Plasmodium falciparum Ubiquitin-conjugating enzyme E2 N, putative (PF3D7_0527100) [Q8I3J4]

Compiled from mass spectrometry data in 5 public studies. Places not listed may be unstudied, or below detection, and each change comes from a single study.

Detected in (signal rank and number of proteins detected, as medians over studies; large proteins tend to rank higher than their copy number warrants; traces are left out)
* stage V gametocytes | rank 220 of 2300 (1 study)
* cultured cells (Plasmodium falciparum with Homo sapiens) | rank 490 of 2600 (1 study)
* asexual blood stage (Plasmodium falciparum with Homo sapiens) | rank 1100 of 5900 (1 study)
* cultured cells | rank 1100 of 3800 (2 studies, 750 to 1500)
* gametocytes | rank 2400 of 4300 (1 study)